**pla2g15 (Phospholipase A2, group XV), Danio rerio**

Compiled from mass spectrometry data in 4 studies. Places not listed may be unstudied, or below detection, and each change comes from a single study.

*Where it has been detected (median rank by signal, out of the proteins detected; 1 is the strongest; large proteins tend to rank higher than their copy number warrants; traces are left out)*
- gastrointestinal tract  #310 of 1700 (1 study)
- embryo  #3000 of 7700 (1 study)
- larva  #2900 of 6000 (1 study)
- larval trunk  #3700 of 5700 (1 study)